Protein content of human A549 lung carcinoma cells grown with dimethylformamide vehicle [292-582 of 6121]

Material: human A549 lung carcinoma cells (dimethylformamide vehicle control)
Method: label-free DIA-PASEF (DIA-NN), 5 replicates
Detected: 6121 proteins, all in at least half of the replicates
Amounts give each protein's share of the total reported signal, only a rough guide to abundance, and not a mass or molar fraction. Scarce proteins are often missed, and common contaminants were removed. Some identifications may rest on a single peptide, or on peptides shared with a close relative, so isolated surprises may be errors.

292. VDAC2, Non-selective voltage-gated ion channel VDAC2  0.067%
293. LRRC59, Leucine-rich repeat-containing protein 59  0.067%
294. NCL, Nucleolin  0.066%
295. RPS20, Small ribosomal subunit protein uS10  0.066%
296. HPRT1, Hypoxanthine-guanine phosphoribosyltransferase  0.066%
297. SRSF5, Serine/arginine-rich splicing factor 5  0.065%
298. XPO1, Exportin-1  0.065%
299. CAPZA2, F-actin-capping protein subunit alpha-2  0.065%
300. DDX5, Probable ATP-dependent RNA helicase DDX5  0.065%
301. NUP205, Nuclear pore complex protein Nup205  0.065%
302. EEF1G, Elongation factor 1-gamma  0.064%
303. LAMP2, Lysosome-associated membrane glycoprotein 2  0.064%
304. SLC25A3, Solute carrier family 25 member 3  0.064%
305. UBA1, Ubiquitin-like modifier-activating enzyme 1  0.064%
306. RPL13A, Large ribosomal subunit protein uL13  0.064%
307. PSMC3, 26S proteasome regulatory subunit 6A  0.063%
308. MYO1B, Unconventional myosin-Ib  0.063%
309. ALDH3A2, Aldehyde dehydrogenase family 3 member A2  0.063%
310. DDX46, Probable ATP-dependent RNA helicase DDX46  0.063%
311. KHSRP, Far upstream element-binding protein 2  0.062%
312. PHB1, Prohibitin 1  0.062%
313. RPL8, Large ribosomal subunit protein uL2  0.062%
314. RPLP0, Large ribosomal subunit protein uL10  0.062%
315. DDOST, Dolichyl-diphosphooligosaccharide--protein glycosyltransferase 48 kDa subunit  0.062%
316. YWHAQ, 14-3-3 protein theta  0.062%
317. SERPINH1, Serpin H1  0.062%
318. MYL12B, Myosin regulatory light chain 12B  0.062%
319. RPS15A, Small ribosomal subunit protein uS8  0.062%
320. PGK1, Phosphoglycerate kinase 1  0.062%
321. SEC24C, Protein transport protein Sec24C  0.062%
322. PA2G4, Proliferation-associated protein 2G4  0.062%
323. MIGA2, Mitoguardin 2  0.061%
324. TLN1, Talin-1  0.061%
325. VAT1, Synaptic vesicle membrane protein VAT-1 homolog  0.061%
326. DDX39A, ATP-dependent RNA helicase DDX39A  0.061%
327. RAB1A, Ras-related protein Rab-1A  0.061%
328. GSK3A, Glycogen synthase kinase-3 alpha  0.06%
329. TXNDC17, Thioredoxin domain-containing protein 17  0.06%
330. DARS1, Aspartate--tRNA ligase, cytoplasmic  0.06%
331. EIF4G2, Eukaryotic translation initiation factor 4 gamma 2  0.059%
332. EMD, Emerin  0.059%
333. DDX3X, RNA helicase  0.059%
334. RPL19, Large ribosomal subunit protein eL19  0.059%
335. SNRNP70, U1 small nuclear ribonucleoprotein 70 kDa  0.059%
336. ALDH2, Aldehyde dehydrogenase, mitochondrial  0.058%
337. CLTA, Clathrin light chain A  0.058%
338. NDUFA4, Cytochrome c oxidase subunit NDUFA4  0.058%
339. TST, Thiosulfate sulfurtransferase  0.058%
340. H3-7, Histone H3-7  0.058%
341. SPR, Sepiapterin reductase  0.058%
342. ERH, Enhancer of rudimentary homolog  0.057%
343. RBM3, RNA-binding protein 3  0.057%
344. AK1, Adenylate kinase isoenzyme 1  0.057%
345. COX5A, Cytochrome c oxidase subunit 5A, mitochondrial  0.057%
346. CNTN1, Contactin-1  0.057%
347. H1-5, Histone H1.5  0.057%
348. SND1, Staphylococcal nuclease domain-containing protein 1  0.057%
349. NSUN2, RNA cytosine C(5)-methyltransferase NSUN2  0.057%
350. TOM1, Target of Myb1 membrane trafficking protein  0.056%
351. C1QBP, Complement component 1 Q subcomponent-binding protein, mitochondrial  0.056%
352. SF3B2, Splicing factor 3B subunit 2  0.056%
353. ACP1, Low molecular weight phosphotyrosine protein phosphatase  0.055%
354. RPS28, Small ribosomal subunit protein eS28  0.055%
355. PAF1, RNA polymerase II-associated factor 1 homolog  0.055%
356. CLPTM1, Putative lipid scramblase CLPTM1  0.055%
357. YARS1, Tyrosine--tRNA ligase, cytoplasmic  0.055%
358. IPO7, Importin-7  0.055%
359. RPS27L, Ribosomal protein eS27-like  0.055%
360. G3BP1, Ras GTPase-activating protein-binding protein 1  0.055%
361. MRPS26, Small ribosomal subunit protein mS26  0.055%
362. RPN2, Dolichyl-diphosphooligosaccharide--protein glycosyltransferase subunit 2  0.054%
363. RPL7A, Large ribosomal subunit protein eL8  0.054%
364. IAH1, Isoamyl acetate-hydrolyzing esterase 1 homolog  0.054%
365. MCM3, DNA replication licensing factor MCM3  0.054%
366. ANXA3, Annexin A3  0.054%
367. HINT1, Adenosine 5'-monophosphoramidase HINT1  0.054%
368. PSMD7, 26S proteasome non-ATPase regulatory subunit 7  0.054%
369. PPP2CB, Serine/threonine-protein phosphatase 2A catalytic subunit beta isoform  0.054%
370. ITGB1, Integrin beta-1  0.054%
371. GSR, Glutathione reductase, mitochondrial  0.053%
372. PLS1, Plastin-1  0.053%
373. AHNAK, Neuroblast differentiation-associated protein AHNAK  0.053%
374. ATIC, Bifunctional purine biosynthesis protein ATIC  0.053%
375. ANP32A, Acidic leucine-rich nuclear phosphoprotein 32 family member A  0.053%
376. AP1B1, AP-1 complex subunit beta-1  0.053%
377. PCNA, Proliferating cell nuclear antigen  0.052%
378. HSD17B10, 3-hydroxyacyl-CoA dehydrogenase type-2  0.052%
379. PSMA1, Proteasome subunit alpha type-1  0.052%
380. TRIM28, Transcription intermediary factor 1-beta  0.052%
381. CAPZB, F-actin-capping protein subunit beta  0.052%
382. BANF1, Barrier-to-autointegration factor  0.052%
383. SURF4, Surfeit locus protein 4  0.052%
384. TMCO1, Calcium load-activated calcium channel  0.052%
385. COX5B, Cytochrome c oxidase subunit 5B, mitochondrial  0.052%
386. SET, Protein SET  0.052%
387. GLUD1, Glutamate dehydrogenase 1, mitochondrial  0.051%
388. CBR1, Carbonyl reductase [NADPH] 1  0.051%
389. SSR4, Translocon-associated protein subunit delta  0.051%
390. RPL12, Large ribosomal subunit protein uL11  0.051%
391. GEMIN2, Gem-associated protein 2  0.051%
392. ILF3, Interleukin enhancer-binding factor 3  0.051%
393. HNRNPC, Heterogeneous nuclear ribonucleoprotein C  0.051%
394. SRSF7, Serine/arginine-rich splicing factor 7  0.051%
395. SYNE1, Nesprin-1  0.051%
396. PRKCSH, Glucosidase 2 subunit beta  0.051%
397. FKBP1A, Peptidyl-prolyl cis-trans isomerase FKBP1A  0.05%
398. COX4I1, Cytochrome c oxidase subunit 4 isoform 1, mitochondrial  0.05%
399. OGDH, 2-oxoglutarate dehydrogenase complex component E1  0.05%
400. ACAA2, 3-ketoacyl-CoA thiolase, mitochondrial  0.05%
401. HNRNPH2, Heterogeneous nuclear ribonucleoprotein H2  0.05%
402. TIMM50, Mitochondrial import inner membrane translocase subunit TIM50  0.05%
403. PGAM1, Phosphoglycerate mutase 1  0.049%
404. FKBP3, Peptidyl-prolyl cis-trans isomerase FKBP3  0.049%
405. CYB5B, Cytochrome b5 type B  0.049%
406. SPAG7, Sperm-associated antigen 7  0.049%
407. RPL34, Large ribosomal subunit protein eL34  0.049%
408. PYGB, Glycogen phosphorylase, brain form  0.049%
409. CCT2, T-complex protein 1 subunit beta  0.049%
410. PEPD, Xaa-Pro dipeptidase  0.048%
411. RPL35, Large ribosomal subunit protein uL29  0.048%
412. CORO1C, Coronin-1C  0.048%
413. CPNE3, Copine-3  0.048%
414. RPS21, Small ribosomal subunit protein eS21  0.048%
415. FUS, RNA-binding protein FUS  0.048%
416. MRPL44, Large ribosomal subunit protein mL44  0.048%
417. YWHAB, 14-3-3 protein beta/alpha  0.048%
418. ETF1, Eukaryotic peptide chain release factor subunit 1  0.048%
419. RPS26, Small ribosomal subunit protein eS26  0.048%
420. CCT6A, T-complex protein 1 subunit zeta  0.048%
421. ARL6IP5, PRA1 family protein 3  0.047%
422. UBE2V2, Ubiquitin-conjugating enzyme E2 variant 2  0.047%
423. NDUFB11, NADH dehydrogenase [ubiquinone] 1 beta subcomplex subunit 11, mitochondrial  0.047%
424. TOMM7, Mitochondrial import receptor subunit TOM7 homolog  0.047%
425. COPG1, Coatomer subunit gamma-1  0.047%
426. RPL10, Large ribosomal subunit protein uL16  0.047%
427. CAV1, Caveolin-1  0.046%
428. LASP1, LIM and SH3 domain protein 1  0.046%
429. PNMA2, Paraneoplastic antigen Ma2  0.046%
430. EIF3M, Eukaryotic translation initiation factor 3 subunit M  0.046%
431. PTMS, Parathymosin  0.046%
432. RHOA, Transforming protein RhoA  0.045%
433. RNF213, E3 ubiquitin-protein ligase RNF213  0.045%
434. FEN1, Flap endonuclease 1  0.045%
435. EML4, Echinoderm microtubule-associated protein-like 4  0.045%
436. EIF3C, Eukaryotic translation initiation factor 3 subunit C  0.045%
437. GANAB, Neutral alpha-glucosidase AB  0.045%
438. PRMT1, Protein arginine N-methyltransferase 1  0.045%
439. SNRPD1, Small nuclear ribonucleoprotein Sm D1  0.045%
440. DIDO1, Death-inducer obliterator 1  0.045%
441. CAND1, Cullin-associated NEDD8-dissociated protein 1  0.045%
442. GOT2, Aspartate aminotransferase, mitochondrial  0.045%
443. UFD1, Ubiquitin recognition factor in ER-associated degradation protein 1  0.045%
444. RBMX, RNA-binding motif protein, X chromosome  0.045%
445. QARS1, Glutamine--tRNA ligase  0.045%
446. EIF3B, Eukaryotic translation initiation factor 3 subunit B  0.045%
447. CAPN2, Calpain-2 catalytic subunit  0.044%
448. SUMO2, Small ubiquitin-related modifier 2  0.044%
449. HADHA, Trifunctional enzyme subunit alpha, mitochondrial  0.044%
450. HNRNPUL2, Heterogeneous nuclear ribonucleoprotein U-like protein 2  0.044%
451. OGT, UDP-N-acetylglucosamine--peptide N-acetylglucosaminyltransferase 110 kDa subunit  0.044%
452. RPL18A, Large ribosomal subunit protein eL20  0.044%
453. ABRACL, Costars family protein ABRACL  0.044%
454. VKORC1L1, vitamin-K-epoxide reductase (warfarin-sensitive)  0.044%
455. RAC1, Ras-related C3 botulinum toxin substrate 1  0.044%
456. APEX1, DNA repair nuclease/redox regulator APEX1  0.044%
457. UQCRC1, Cytochrome b-c1 complex subunit 1, mitochondrial  0.044%
458. PHGDH, D-3-phosphoglycerate dehydrogenase  0.044%
459. NOP2, 28S rRNA (cytosine(4447)-C(5))-methyltransferase  0.043%
460. MGST1, Microsomal glutathione S-transferase 1  0.043%
461. IPO5, Importin-5  0.043%
462. LRRC47, Leucine-rich repeat-containing protein 47  0.043%
463. RPS11, Small ribosomal subunit protein uS17  0.043%
464. USP7, Ubiquitin carboxyl-terminal hydrolase 7  0.043%
465. ETFB, Electron transfer flavoprotein subunit beta  0.043%
466. SUB1, Activated RNA polymerase II transcriptional coactivator p15  0.043%
467. HDHD5, Haloacid dehalogenase-like hydrolase domain-containing 5  0.043%
468. RPS2, Small ribosomal subunit protein uS5  0.043%
469. IARS1, Isoleucine--tRNA ligase, cytoplasmic  0.043%
470. PSMA4, Proteasome subunit alpha type-4  0.043%
471. AP2B1, AP-2 complex subunit beta  0.043%
472. SERBP1, SERPINE1 mRNA-binding protein 1  0.043%
473. PRPS1, Ribose-phosphate pyrophosphokinase 1  0.043%
474. COPB1, Coatomer subunit beta  0.043%
475. COPA, Coatomer subunit alpha  0.043%
476. CPNE1, Copine-1  0.042%
477. RUVBL1, RuvB-like 1  0.042%
478. RAP1B, Ras-related protein Rap-1b  0.042%
479. HEATR1, HEAT repeat-containing protein 1  0.042%
480. HSPH1, Heat shock protein 105 kDa  0.042%
481. SPTAN1, Spectrin alpha chain, non-erythrocytic 1  0.042%
482. VCL, Vinculin  0.042%
483. PGLS, 6-phosphogluconolactonase  0.042%
484. CAPZA1, F-actin-capping protein subunit alpha-1  0.042%
485. EIF4G1, Eukaryotic translation initiation factor 4 gamma 1  0.042%
486. EIF4A3, Eukaryotic initiation factor 4A-III  0.042%
487. GART, Trifunctional purine biosynthetic protein adenosine-3  0.042%
488. ITGB5, Integrin beta-5  0.041%
489. ETFA, Electron transfer flavoprotein subunit alpha, mitochondrial  0.041%
490. CIAPIN1, Anamorsin  0.041%
491. SDHB, Succinate dehydrogenase [ubiquinone] iron-sulfur subunit, mitochondrial  0.041%
492. RBBP4, Histone-binding protein RBBP4  0.041%
493. HNRNPF, Heterogeneous nuclear ribonucleoprotein F  0.041%
494. ACTR3, Actin-related protein 3  0.041%
495. ALDOC, Fructose-bisphosphate aldolase C  0.041%
496. UQCRFS1, Cytochrome b-c1 complex subunit Rieske, mitochondrial  0.041%
497. PAICS, Bifunctional phosphoribosylaminoimidazole carboxylase/phosphoribosylaminoimidazole succinocarboxamide synthetase  0.041%
498. NAF1, H/ACA ribonucleoprotein complex non-core subunit NAF1  0.041%
499. MTHFD1, C-1-tetrahydrofolate synthase, cytoplasmic  0.041%
500. PSMD8, 26S proteasome non-ATPase regulatory subunit 8  0.04%
501. UBE2V1, Ubiquitin-conjugating enzyme E2 variant 1  0.04%
502. H2AZ1, Histone H2A.Z  0.04%
503. CCT7, T-complex protein 1 subunit eta  0.04%
504. RPL9, Large ribosomal subunit protein uL6  0.04%
505. RHOT2, Mitochondrial Rho GTPase 2  0.04%
506. EIF2S3, Eukaryotic translation initiation factor 2 subunit 3  0.04%
507. TRAP1, Heat shock protein 75 kDa, mitochondrial  0.04%
508. AP2S1, AP-2 complex subunit sigma  0.039%
509. RPL32, Large ribosomal subunit protein eL32  0.039%
510. STOM, Stomatin  0.039%
511. MCM6, DNA replication licensing factor MCM6  0.039%
512. GMPS, GMP synthase [glutamine-hydrolyzing]  0.039%
513. FARSB, Phenylalanine--tRNA ligase beta subunit  0.039%
514. DPP3, Dipeptidyl peptidase 3  0.039%
515. RAB10, Ras-related protein Rab-10  0.039%
516. IPO9, Importin-9  0.039%
517. DYNC1H1, Cytoplasmic dynein 1 heavy chain 1  0.039%
518. EIF3G, Eukaryotic translation initiation factor 3 subunit G  0.039%
519. CDK12, Cyclin-dependent kinase 12  0.039%
520. RPL30, Large ribosomal subunit protein eL30  0.039%
521. PSMA7, Proteasome subunit alpha type-7  0.039%
522. SF3B1, Splicing factor 3B subunit 1  0.039%
523. CLIC1, Chloride intracellular channel protein 1  0.039%
524. UQCRB, Cytochrome b-c1 complex subunit 7  0.039%
525. PSME1, Proteasome activator complex subunit 1  0.039%
526. IMUP, Immortalization up-regulated protein  0.039%
527. RARS1, Arginine--tRNA ligase, cytoplasmic  0.038%
528. SOD1, Superoxide dismutase [Cu-Zn]  0.038%
529. RPS24, Small ribosomal subunit protein eS24  0.038%
530. HIBADH, 3-hydroxyisobutyrate dehydrogenase, mitochondrial  0.038%
531. PCBD1, Pterin-4-alpha-carbinolamine dehydratase  0.038%
532. MACROH2A1, Core histone macro-H2A.1  0.038%
533. TXNDC5, Thioredoxin domain-containing protein 5  0.038%
534. FKBP4, Peptidyl-prolyl cis-trans isomerase FKBP4  0.038%
535. DDT, D-dopachrome decarboxylase  0.038%
536. VPS26A, Vacuolar protein sorting-associated protein 26A  0.038%
537. UBE2L3, Ubiquitin-conjugating enzyme E2 L3  0.038%
538. MCM2, DNA replication licensing factor MCM2  0.037%
539. ATP2A2, Sarcoplasmic/endoplasmic reticulum calcium ATPase 2  0.037%
540. KARS1, Lysine--tRNA ligase  0.037%
541. HUWE1, E3 ubiquitin-protein ligase HUWE1  0.037%
542. PSMB6, Proteasome subunit beta type-6  0.037%
543. SPCS2, Signal peptidase complex subunit 2  0.037%
544. SEC11A, Signal peptidase complex catalytic subunit SEC11A  0.037%
545. MYG1, MYG1 exonuclease  0.037%
546. RAB11B, Ras-related protein Rab-11B  0.037%
547. DDX39B, Spliceosome RNA helicase DDX39B  0.037%
548. UNC93B1, Protein unc-93 homolog B1  0.037%
549. PPME1, Protein phosphatase methylesterase 1  0.037%
550. EEF1B2, Elongation factor 1-beta  0.037%
551. RPL24, Large ribosomal subunit protein eL24  0.037%
552. CNIH4, Protein cornichon homolog 4  0.037%
553. RNH1, Ribonuclease inhibitor  0.036%
554. RPL10A, Large ribosomal subunit protein uL1  0.036%
555. NUCB2, Nucleobindin-2  0.036%
556. U2AF2, Splicing factor U2AF 65 kDa subunit  0.036%
557. RABL6, Rab-like protein 6  0.036%
558. RPS17, Small ribosomal subunit protein eS17  0.036%
559. ASPH, Aspartyl/asparaginyl beta-hydroxylase  0.036%
560. ERP29, Endoplasmic reticulum resident protein 29  0.036%
561. CAST, Calpastatin  0.035%
562. LSM4, U6 snRNA-associated Sm-like protein LSm4  0.035%
563. MYO1C, Unconventional myosin-Ic  0.035%
564. RPL5, Large ribosomal subunit protein uL18  0.035%
565. ATP5PO, ATP synthase peripheral stalk subunit OSCP, mitochondrial  0.035%
566. FAH, Fumarylacetoacetase  0.035%
567. ATP5MF, ATP synthase F(0) complex subunit f, mitochondrial  0.035%
568. FAF2, FAS-associated factor 2  0.035%
569. IPO4, Importin-4  0.035%
570. MAPRE1, Microtubule-associated protein RP/EB family member 1  0.035%
571. ZC3H4, Zinc finger CCCH domain-containing protein 4  0.035%
572. SEPTIN2, Septin-2  0.035%
573. NUP62, Nuclear pore glycoprotein p62  0.035%
574. MPHOSPH10, U3 small nucleolar ribonucleoprotein protein MPP10  0.035%
575. TMED10, Transmembrane emp24 domain-containing protein 10  0.035%
576. MCTS1, Malignant T-cell-amplified sequence 1  0.034%
577. UBR4, E3 ubiquitin-protein ligase UBR4  0.034%
578. TMPO, Lamina-associated polypeptide 2, isoform alpha  0.034%
579. PRIM2, DNA primase large subunit  0.034%
580. OTUB1, Ubiquitin thioesterase OTUB1  0.034%
581. ACTR1A, Alpha-centractin  0.034%
582. IDH1, Isocitrate dehydrogenase [NADP] cytoplasmic  0.034%